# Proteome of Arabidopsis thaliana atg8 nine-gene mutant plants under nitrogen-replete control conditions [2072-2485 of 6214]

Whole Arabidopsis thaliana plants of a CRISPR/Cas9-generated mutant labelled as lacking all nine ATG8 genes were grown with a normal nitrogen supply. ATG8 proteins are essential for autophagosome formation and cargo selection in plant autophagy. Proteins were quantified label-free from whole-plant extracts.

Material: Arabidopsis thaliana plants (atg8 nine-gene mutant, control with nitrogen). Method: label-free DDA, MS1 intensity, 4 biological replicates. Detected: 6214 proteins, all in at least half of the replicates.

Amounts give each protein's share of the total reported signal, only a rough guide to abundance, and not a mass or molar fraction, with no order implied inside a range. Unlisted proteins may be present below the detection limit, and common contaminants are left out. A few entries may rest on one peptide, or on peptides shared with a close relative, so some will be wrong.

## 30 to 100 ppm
Homoarginine-6-hydroxylase 2-ODD-C23.1 (2ODDC23.1); 4-coumarate--CoA ligase-like 9 (4CLL9); Malonate--CoA ligase (AAE13); Protein ABCI7, chloroplastic (ABCI7); Calcium-transporting ATPase 1 (ACA1); Acyl carrier protein 1, chloroplastic (ACP1); Actin-depolymerizing factor 2 (ADF2); Arogenate dehydratase 3, chloroplastic (ADT3); Alpha-galactosidase 1 (AGAL1); Alpha-galactosidase 3 (AGAL3); Acetolactate synthase small subunit 2, chloroplastic (AHASS2); Aspartokinase 1, chloroplastic (AK1); AMP deaminase (AMPD); Allene oxide cyclase 2, chloroplastic (AOC2); Aminopeptidase P2 (APP2).
Actin-related protein 4 (ARP4); Anthranilate synthase alpha subunit 2, chloroplastic (ASA2); BSD domain-containing protein (At1g03350); Dymeclin (At1g04200); At1g07080/F10K1_15 (At1g07080); mRNA-decapping enzyme-like protein (At1g08370); At1g10590/F20B24_1 (At1g10590); Flavin-containing monooxygenase FMO GS-OX-like 2 (At1g12200); At1g21080/T22I11_9 (At1g21080); 2-oxoisovalerate dehydrogenase subunit alpha 1, mitochondrial (At1g21400); Alcohol dehydrogenase-like 1 (At1g22430); Alcohol dehydrogenase-like 2 (At1g22440); (thale cress) hypothetical protein (At1g23440); At1g24050/T23E23_11 (At1g24050); Ubiquitin-fold modifier-conjugating enzyme 1 (At1g27530).
GDSL esterase/lipase At1g29670 (At1g29670); Monolignol oxidoreductase AtBBE-like 13 (At1g30760); AT1G34220.2; Polypyrimidine tract-binding protein homolog 3 (At1g43190); F-box/kelch-repeat protein At1g51550 (At1g51550); ATP synthase subunit epsilon, mitochondrial (At1g51650); biotin/lipoyl attachment domain containing 2, BCCP-Like Protein 1 (At1g52670); Dihydrolipoyllysine-residue acetyltransferase component 3 of pyruvate dehydrogenase complex, mitochondrial (At1g54220); SMALLER WITH VARIABLE BRANCHES (At1g56580); Peptidase C15, pyroglutamyl peptidase I-like protein (At1g56700); AP-1 complex subunit gamma-2 (At1g60070); Large ribosomal subunit protein mL101 (rPPR4) (At1g60770); At1g67350 (At1g67350); RING-type E3 ubiquitin transferase (At1g68070); Transducin family protein / WD-40 repeat family protein (At1g71840).
Ribulose bisphosphate carboxylase/oxygenase activase, chloroplastic (At1g73110); NADH dehydrogenase [ubiquinone] iron-sulfur protein 8-A, mitochondrial (At1g79010); Pentatricopeptide repeat-containing protein At1g80270, mitochondrial (At1g80270); DUF7798 domain-containing protein (At2g15860); ER membrane protein complex subunit-like protein (DUF2012) (At2g25310); Histone H1.2 (At2g30620); peptidylprolyl isomerase (At2g30695); Expressed protein (At2g30930); RNA-binding glycine-rich protein D2 (At2g33410); Uncharacterized protein At2g34160 (At2g34160); conserved in ciliated species and in the land plants 1 (At2g34560); Translation initiation factor eIF2B subunit epsilon (At2g34970); Large ribosomal subunit protein mL102 (rPPR5) (At2g37230); Arginine biosynthesis bifunctional protein ArgJ, chloroplastic (At2g37500); MOS4-ASSOCIATED COMPLEX 7, EMBRYO DEFECTIVE 2765 (At2g38770).
Appr-1-p processing enzyme family protein (At2g40600); Thylakoid lumenal 15 kDa protein 1, chloroplastic (At2g44920); Alanine-tRNA ligase (At2g45060); Small ribosomal subunit protein mS80 (rPPR6) (At3g02650); Probable inactive receptor kinase At3g02880 (At3g02880); Putative H/ACA ribonucleoprotein complex subunit 1-like protein 1 (At3g03920); Diphthine--ammonia ligase (At3g04480); tetratricopeptide repeat 10 (At3g04710); ER membrane protein complex subunit 2 (At3g04830); Uncharacterized protein At3g06530 (At3g06530); ribosomal RNA processing 42 (AT3G07750.1); Uncharacterized protein At3g19990 (At3g19990); TRAF-like family protein (At3g20370); Pyridoxamine 5'-phosphate oxidase family protein (At3g21140); Nicalin (At3g44330).
AT3G50590.1; PHAF1 protein At3g51130 (At3g51130); At3g52390 (At3g52390); spliceosome-associated protein 130 a, Arabidopsis thaliana spliceosome-associated protein 130 a (AT3G55200.1); AT3G61820.1; Uncharacterized protein AT4g11860 (At4g11860); Uncharacterized protein (At4g13180); Uncharacterized protein At4g13200, chloroplastic (At4g13200); Large ribosomal subunit protein bL19cz (At4g17560); Ribosomal protein L25/Gln-tRNA synthetase, anti-codon-binding domain-containing protein (At4g23620); (thale cress) hypothetical protein (At4g24130); Thylakoid lumenal 17.9 kDa protein, chloroplastic (At4g24930); Thioredoxin-like 2-2, chloroplastic (At4g29670); Uncharacterized protein At4g31340 (At4g31340); Uncharacterized protein (At4g33120).
Phosphatidylinositol-specific phospholipase C X domain-containing protein (At4g34920); Small ribosomal subunit protein mL103 (rPPR7) (At4g36680); At5g09770 (At5g09770); Classical AGP protein (At5g11680); Uncharacterized protein (At5g11810); (thale cress) hypothetical protein (At5g12120); 2-alkenal reductase [NAD(P)(+)] (At5g17000); NADH dehydrogenase [ubiquinone] 1 alpha subcomplex subunit 8-B (At5g18800); (thale cress) hypothetical protein (At5g19140); Uncharacterized protein At5g22120 (At5g22120); Mevalonate kinase (At5g27450); AT5G45500.2; HXXXD-type acyl-transferase family protein, BRASSINOSTEROID INACTIVATOR2 (AT5G47950.1); 2-oxoglutarate (2OG) and Fe(II)-dependent oxygenase superfamily protein (At5g48020); AT5G50530.1.
AT5G54760.3; Putative 4-hydroxy-4-methyl-2-oxoglutarate aldolase 3 (At5g56260); Nuclear protein-like (At5g64270); At5g64430 (At5g64430); Cell wall integrity/stress response component (At5g66090); Branched-chain-amino-acid aminotransferase 5, chloroplastic (BCAT5); Beta-D-glucopyranosyl abscisate beta-glucosidase (BGLU18); Biotin synthase, mitochondrial (BIO2); Mitochondrial carnitine/acylcarnitine carrier-like protein (BOU); CBS domain-containing protein CBSX1, chloroplastic (CBSX1); KDEL-tailed cysteine endopeptidase CEP2 (CEP2); 3-hydroxyisobutyryl-CoA hydrolase 1 (CHY1); NADH dehydrogenase [ubiquinone] 1 beta subcomplex subunit 9 (CIB22); Probable choline kinase 1 (CK1); Casein kinase II subunit alpha-1 (CKA1).
Cytochrome c oxidase subunit 2 (COX2); Cytochrome c oxidase subunit 5b-2, mitochondrial (COX5B-2); N-carbamoylputrescine amidase (CPA); 10 kDa chaperonin 1, chloroplastic (CPN10-1); Superoxide dismutase [Cu-Zn] 2, chloroplastic (CSD2); COP9 signalosome complex subunit 7 (CSN7); Peptidyl-prolyl cis-trans isomerase CYP28, chloroplastic (CYP28); Strigolactone esterase D14 (D14); D-2-hydroxyglutarate dehydrogenase, mitochondrial (D2HGDH); Protease Do-like 7 (DEGP7); Dirigent protein 6 (DIR6); Dynamin-2B (DRP2B); Dual specificity protein phosphatase 1B (DSPTP1B); Probable enoyl-CoA hydratase 1, peroxisomal (ECHIA); Eukaryotic translation initiation factor 4E-1 (EIF4E1).
Leucine--tRNA ligase, chloroplastic/mitochondrial (EMB2369); Fatty alcohol:caffeoyl-CoA acyltransferase (FACT); GEM-like protein 1 (FIP1); Peptidyl-prolyl cis-trans isomerase FKBP16-4, chloroplastic (FKBP16-4); Peptidyl-prolyl cis-trans isomerase FKBP19, chloroplastic (FKBP19); Probable flavonol synthase 5 (FLS5); Farnesyl pyrophosphate synthase 2 (FPS2); Ferredoxin-thioredoxin reductase catalytic chain, chloroplastic (FTRC); ATP-dependent zinc metalloprotease FTSH 1, chloroplastic (FTSH1); GDP-L-fucose synthase 1 (GER1); Protein GID8 homolog (GID8); Inactive GDSL esterase/lipase-like protein 23 (GLL23); (DL)-glycerol-3-phosphatase 2 (GPP2); 14-3-3-like protein GF14 omicron (GRF11); Glutathione S-transferase U7 (GSTU7).
Glutathione S-transferase U8 (GSTU8); Histone deacetylase 5 (HDA5); Histone deacetylase HDT1 (HDT1); Protein HHL1, chloroplastic (HHL1); ATP phosphoribosyltransferase 2, chloroplastic (HISN1B); Protein HLB1 (HLB1); Isocitrate dehydrogenase [NAD] catalytic subunit 6, mitochondrial (IDH6); Indole glucosinolate O-methyltransferase 1 (IGMT1); Importin subunit alpha-3 (IMPA3); 2-dehydro-3-deoxyphosphooctonate aldolase 2 (KDSA2); Kunitz trypsin inhibitor 5 (KTI5); L-galactose dehydrogenase (LGALDH); Chlorophyll a-b binding protein 6, chloroplastic (LHCA1); Extradiol ring-cleavage dioxygenase (LIGB); GTPase LSG1-1 (LSG1-1).
Sm-like protein LSM3B (LSM3B); Sm-like protein LSM5 (LSM5); Methylcrotonoyl-CoA carboxylase beta chain, mitochondrial (MCCB); Methylesterase 1 (MES1); MICOS complex subunit MIC60, mitochondrial (MIC60); Mitochondrial Rho GTPase 2 (MIRO2); Mitochondrial pyruvate carrier 1 (MPC1); Mitogen-activated protein kinase 3 (MPK3); WD-40 repeat-containing protein MSI4 (MSI4); Peptide methionine sulfoxide reductase B5 (MSRB5); Acyl carrier protein 2, mitochondrial (MTACP2); Cytosolic Fe-S cluster assembly factor NBP35 (NBP35); Sodium/calcium exchanger NCL (NCL); NifU-like protein 4, mitochondrial (NIFU4); Nuclear pore complex protein NUP50A (NUP50A).
Dolichyl-diphosphooligosaccharide--protein glycosyltransferase subunit 1A (OST1A); OVARIAN TUMOR DOMAIN-containing deubiquitinating enzyme 1 (OTU1); Methionine--tRNA ligase, chloroplastic/mitochondrial (OVA1); Proteasome activator subunit 4 (PA200); Protein IN CHLOROPLAST ATPASE BIOGENESIS, chloroplastic (PAB); Pectin acetylesterase 11 (PAE11); Phytanoyl-CoA dioxygenase (PAHX); Phenylalanine ammonia-lyase 2 (PAL2); Probable plastid-lipid-associated protein 2, chloroplastic (PAP2); Probable plastid-lipid-associated protein 8, chloroplastic (PAP8); Phenylcoumaran benzylic ether reductase 1 (PCBER1); Putative pentatricopeptide repeat-containing protein At3g23330 (PCMP-H32); Peptide deformylase 1B, chloroplastic/mitochondrial (PDF1B); Pyruvate dehydrogenase E1 component subunit beta-2, chloroplastic (PDH-E1 BETA); Protein disulfide-isomerase 5-2 (PDIL5-2).
Peroxidase 71 (PER71); Peroxisomal membrane protein 11C (PEX11C); ATP-dependent 6-phosphofructokinase 6 (PFK6); Probable pectinesterase/pectinesterase inhibitor 44 (PME44); Serine/threonine-protein phosphatase PP2A-1 catalytic subunit (PP2A1); Small ribosomal subunit protein mS86 (rPPR1) (PPR336); Ribose-phosphate pyrophosphokinase 2, chloroplastic (PRS2); Photosystem I reaction center subunit IV B, chloroplastic (PSAE2); Photosystem II 10 kDa polypeptide, chloroplastic (PSBR); Glucosidase 2 subunit beta (PSL4); Protein PLASTID TRANSCRIPTIONALLY ACTIVE 10 (PTAC10); Riboflavin biosynthesis protein PYRD, chloroplastic (PYRD); Quinolinate synthase, chloroplastic (QS); Ras-related protein RABA1a (RABA1A); Ubiquitin receptor RAD23b (RAD23B).
DNA repair RAD52-like protein 2, chloroplastic (RAD52-2); Ribokinase (RBSK); Rab escort protein 1 (REP); RGG repeats nuclear RNA binding protein A (RGGA); DEAD-box ATP-dependent RNA helicase 50 (RH50); Large ribosomal subunit protein uL11y (RPL12B); Large ribosomal subunit protein eL19z (RPL19B); Large ribosomal subunit protein uL15x (RPL27AC); Large ribosomal subunit protein bL34c (RPL34); Large ribosomal subunit protein bL35c (RPL35); 26S proteasome non-ATPase regulatory subunit 3 homolog B (RPN3B); Large ribosomal subunit protein P2w (RPP2D); Large ribosomal subunit protein P3z (RPP3A); Small ribosomal subunit protein uS12cz/uS12cy (rps12-A); Senescence-associated protein 13 (SAG13).
Serine carboxypeptidase-like 29 (SCPL29); Serine carboxypeptidase-like 48 (SCPL48); Short-chain dehydrogenase reductase 3a (SDR3a); Protein transport protein SEC23 E (SEC23E); Probable inactive shikimate kinase like 2, chloroplastic (SKL2); Cycloartenol-C-24-methyltransferase (SMT1); Sucrose nonfermenting 4-like protein (SNF4); Guanine nucleotide exchange factor SPIKE 1 (SPK1); Thiosulfate/3-mercaptopyruvate sulfurtransferase 2 (STR2); Small ubiquitin-related modifier 1 (SUMO1); Syntaxin-122 (SYP122); Tubulin-folding cofactor D (TFCD); Probable low-specificity L-threonine aldolase 2 (THA2); Mitochondrial import inner membrane translocase subunit TIM10 (TIM10); TOM1-like protein 3 (TOL3).
Topless-related protein 3 (TPR3); Terpenoid synthase 25 (TPS25); tRNA (carboxymethyluridine(34)-5-O)-methyltransferase (TRM9); Tryptophan synthase alpha chain (TRPA1); Ubiquitin-conjugating enzyme E2 13 (UBC13); Ubiquitin-conjugating enzyme E2 5 (UBC5); Ubiquitin carboxyl-terminal hydrolase 2 (UCH2); UDP-glycosyltransferase 73B1 (UGT73B1); Protein VAC14 homolog (VAC14); V-type proton ATPase subunit B2 (VHA-B2); V-type proton ATPase subunit F (VHA-F); V-type proton ATPase subunit G2 (VHA-G2); Vacuolar-sorting receptor 4 (VSR4).

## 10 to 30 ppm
5-formyltetrahydrofolate cyclo-ligase, mitochondrial (5FCL); Acyl-CoA hydrolase 2 (ACH2); Actin-depolymerizing factor 1 (ADF1); Probable aldo-keto reductase 2 (AGD2); ADP-ribosylation factor GTPase-activating protein AGD5 (AGD5); Probable ADP-ribosylation factor GTPase-activating protein AGD9 (AGD9); Histidine-containing phosphotransfer protein 2 (AHP2); Protein AIG2 A (AIG2A); THO complex subunit 4B (ALY2).
THO complex subunit 4D (ALY4); Asparagine synthetase [glutamine-hydrolyzing] 1 (ASN1); Asparagine synthetase [glutamine-hydrolyzing] 3 (ASN3); Aspartate aminotransferase, cytoplasmic isozyme 2 (ASP4); (thale cress) hypothetical protein (At1g03030); 1-aminocyclopropane-1-carboxylate oxidase homolog 3 (At1g06650); P-loop containing nucleoside triphosphate hydrolases superfamily protein (At1g16800); SKU5 similar 8 (At1g21850); UPF0603 protein At1g54780, chloroplastic (At1g54780).
ER membrane protein complex subunit 10 (At1g65270); Arginine--tRNA ligase, cytoplasmic (At1g66530); Uncharacterized protein (At1g69250); HISTIDINE BIOSYNTHESIS 6B (AT1G71920.6); Subtilisin Propeptide-Like Inhibitor 1 (At1g71950); Carboxyvinyl-carboxyphosphonate phosphorylmutase, chloroplastic (At1g77060); EMBRYO DEFECTIVE 2785 (At2g31060); Expressed protein (At2g33845); AT2G47960.1.
Putative 4-hydroxy-4-methyl-2-oxoglutarate aldolase 1 (At3g02770); plastid transcriptionally active 3, PIGMENT DEFECTIVE 324 (AT3G04260.1); DNA-binding enhancer protein-like protein (At3g06610); ARM repeat superfamily protein (At3g08947); Methyltransferase (At3g28460); AT3G44100.1; Enoyl-[acyl-carrier-protein] reductase, mitochondrial (At3g45770); DEFICIENT IN CUTIN FERULATE (AT3G48720.1); Pulmonary surfactant-associated protein B (At3g51730).
Probable proteasome inhibitor (At3g53970); Pentatricopeptide repeat-containing protein At3g59040 (At3g59040); Phosphoglycerate mutase family protein (At3g60440); outer envelope protein 7.2, outer envelope protein 6 (AT3G63160.1); Uncharacterized protein At4g09620 (At4g09620); Inosine triphosphate pyrophosphatase (At4g13720); Cyclic phosphodiesterase (At4g18930); Aspartate--tRNA ligase 1, cytoplasmic (At4g26870); Dihydrolipoyllysine-residue succinyltransferase component of 2-oxoglutarate dehydrogenase complex 2, mitochondrial (At4g26910).
At4g29690 (At4g29690); tetratricopeptide repeat 1 (AT4G30480.2); Coatomer subunit beta-1 (At4g31480); Pantothenate kinase (At4g35360); CALCIUM SENSOR (AT4G38810.2); Haloacid dehalogenase-like hydrolase domain-containing protein At4g39970 (At4g39970); AT5g01210/F7J8_190 (At5g01210); NAC domain containing protein 77 (AT5G04400.1); Acyl-CoA-binding domain-containing protein (At5g04420).
(thale cress) hypothetical protein (At5g14710); Thioredoxin F2, chloroplastic (At5g16400); Uncharacterized protein (At5g39080); MUtant, Snc1-Enhancing, 7 (AT5G46020.1); Adenylate kinase 2, chloroplastic (At5g47840); Probable pectate lyase 20 (At5g48900); E3 ubiquitin-protein ligase listerin (At5g58410); AT5G59840.1; (thale cress) hypothetical protein (At5g64130).
HXXXD-type acyl-transferase family protein (At5g67150); Reptin, RVB2, RuvBL2, Tip49b (At5g67630); BAHD acyltransferase At5g47980 (BAHD1); Beta-glucosidase 16 (BGLU16); Probable inactive beta-glucosidase 25 (BGLU25); Protein CDI (CDI); Calcium-dependent lipid-binding protein (CLB); Probable calcium-binding protein CML20 (CML20); Protein CHLORORESPIRATORY REDUCTION 6, chloroplastic (CRR6).
COP9 signalosome complex subunit 6a (CSN6A); Cold shock domain-containing protein 4 (CSP4); Protein CutA, chloroplastic (CUTA); Beta-fructofuranosidase, insoluble isoenzyme CWINV6 (CWINV6); Peptidyl-prolyl cis-trans isomerase CYP19-2 (CYP19-2); Peptidyl-prolyl cis-trans isomerase CYP37, chloroplastic (CYP37); Cytochrome P450 71B23 (CYP71B23); Dihomomethionine N-hydroxylase (CYP79F1); Cytochrome P450 97B3, chloroplastic (CYP97B3).
YTH domain-containing protein ECT2 (ECT2); Pentatricopeptide repeat-containing protein At3g49240, mitochondrial (EMB1796); Threonine--tRNA ligase, chloroplastic/mitochondrial 2 (EMB2761); Protein EARLY RESPONSIVE TO DEHYDRATION 15 (ERD15); Eukaryotic peptide chain release factor subunit 1-3 (ERF1-3); Protein EXORDIUM-like 4 (EXL4); Berberine bridge enzyme-like 22 (FAD-OXR); Flavin-containing monooxygenase FMO GS-OX3 (FMOGS-OX3); Glutamyl-tRNA(Gln) amidotransferase subunit A, chloroplastic/mitochondrial (GATA).
Glycerophosphodiester phosphodiesterase GDPD5 (GDPD5); Heterodimeric geranylgeranyl pyrophosphate synthase large subunit 1, chloroplastic (GGPPS1); DNA gyrase subunit B, mitochondrial (GYRBM); Fe-S cluster assembly factor HCF101, chloroplastic (HCF101); HIPL1 protein (HIPL1); Probable thiol methyltransferase 2 (HOL3); 4-hydroxyphenylpyruvate dioxygenase (HPD); Inositol polyphosphate multikinase beta (IPK2b); Jacalin-related lectin 20 (JAL20).
3-oxoacyl-[acyl-carrier-protein] synthase, mitochondrial (KAS); Stress-induced protein KIN2 (KIN2); Protein KINESIN LIGHT CHAIN-RELATED 1 (KLCR1); Sm-like protein LSM36B (LSM6B); Non-specific lipid-transfer protein 2 (LTP2); Methyl-CpG-binding domain-containing protein 10 (MBD10); Protein GET4 (MDC12.19); Protein MET1, chloroplastic (MET1); Transportin MOS14 (MOS14).
Histone-binding protein MSI1 (MSI1); Thioredoxin reductase 1, mitochondrial (NTR1); Outer envelope pore protein 24B, chloroplastic (OEP24B); Prolyl 4-hydroxylase 2 (P4H2); N-(5'-phosphoribosyl)anthranilate isomerase 1, chloroplastic (PAI1); Peroxidase 33 (PER33); Cytochrome f (petA); ATP-dependent 6-phosphofructokinase 7 (PFK7); Probable aquaporin PIP2-6 (PIP2-6).
Serine/threonine protein phosphatase 2A 55 kDa regulatory subunit B alpha isoform (PP2AB1); Profilin-3 (PRF3); Probable protein arginine N-methyltransferase 3 (PRMT3); Photosystem I reaction center subunit VI-2, chloroplastic (PSAH2); Cytochrome b559 subunit beta (psbF); Photosystem II reaction center protein H (psbH); Protein PLASTID TRANSCRIPTIONALLY ACTIVE 14 (PTAC14); Pseudouridine-5'-phosphate glycosidase (PUMY); Plant UBX domain-containing protein 10 (PUX10).
Ran-binding protein 1 homolog c (RANBP1C); Probable cysteine protease RD21C (RD21C); Geranylgeranyl transferase type-2 subunit alpha 1 (RGTA1); DEAD-box ATP-dependent RNA helicase 37 (RH37); Large ribosomal subunit protein bL33c (rpl33); Serine/arginine-rich splicing factor RS2Z33 (RS2Z33); Phosphoinositide phosphatase SAC7 (SAC7); Small COPII coat GTPase SAR1B (SAR1B); Serine acetyltransferase 3, mitochondrial (SAT3).
Secretory carrier-associated membrane protein 3 (SCAMP3); Protein transport protein SEC23 D (SEC23D); Exocyst complex component SEC6 (SEC6); protein SLOW GREEN 1, chloroplastic (SG1); SKP1-like protein 1B (SKP1B); Small nuclear ribonucleoprotein SmD3b (SMD3B); Probable sucrose-phosphate synthase 2 (SPS2); SEC12-like protein 2 (STL2P); Asparagine--tRNA ligase, cytoplasmic 3 (SYNC3).
Myrosinase 5 (TGG5); Bifunctional dihydrofolate reductase-thymidylate synthase 1 (THY-1); Mitochondrial import inner membrane translocase subunit TIM44-2 (TIM44-2); TIP41-like protein (TIP41L); Terpenoid synthase 22 (TPS22); Terpenoid synthase 30 (TPS30); Tubulin gamma-1 chain (TUBG1); SUMO-conjugating enzyme UBC9 (UBC9); Flavonol 3-O-glucosyltransferase UGT71C1 (UGT71C1).
UDP-glycosyltransferase 79B2 (UGT79B2); UDP-glycosyltransferase 85A1 (UGT85A1); UDP-glycosyltransferase 92A1 (UGT92A1); Regulator of nonsense transcripts 1 homolog (UPF1); Mitochondrial outer membrane protein porin 4 (VDAC4); Vacuolar protein sorting-associated protein 53 A (VPS53); Cysteine protease XCP1 (XCP1); RNA-binding protein Y14 (Y14).